Homo sapiens CD1A (T-cell surface glycoprotein CD1a)

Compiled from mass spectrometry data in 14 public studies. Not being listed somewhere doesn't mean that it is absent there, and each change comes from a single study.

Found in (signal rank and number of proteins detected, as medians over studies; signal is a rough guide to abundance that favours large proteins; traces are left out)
* monocyte-derived dendritic cells: rank 420 of 2100 (1 study)
* epidermis: rank 910 of 2600 (1 study)
* skin: rank 2600 of 5200 (1 study)
* monocyte-derived mature dendritic cells (Homo sapiens with Human alphaherpesvirus 1): rank 2500 of 3900 (1 study)
* MOLT-4 cells: rank 2900 of 5000 (1 study)
* Jurkat cells: rank 4400 of 7900 (4 studies, 3800 to 5400)

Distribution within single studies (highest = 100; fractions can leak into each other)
* COG-LL-317 cells 100, HPB-ALL cells 84, PF-382 cells 71, MOLT-3 cells 64, down to COG-LL-394h cells 3

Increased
* human thymus tissue; type B3 thymoma vs type A thymoma: quantified only in thymoma B3 (n=5)

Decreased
* pan-cytokeratin-positive keratinocytes laser-microdissected from FFPE skin biopsies of people; DRESS vs healthy skin: 2-fold (n=5)
* early-stage non-small cell lung cancer tumours; squamous cell carcinoma vs adenocarcinoma: 1.4-fold (n=32)
* early-stage non-small cell lung cancer tumours; large cell neuroendocrine carcinoma vs adenocarcinoma: 1.9-fold (n=10)

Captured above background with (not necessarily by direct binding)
* anti-galectin-9 immunoprecipitates from human monocyte-derived dendritic cells vs anti-IgG isotype control immunoprecipitates from human monocyte-derived dendritic cells; galectin-9 IP vs isotype IgG IP: quantified only in Gal9 IP (n=3)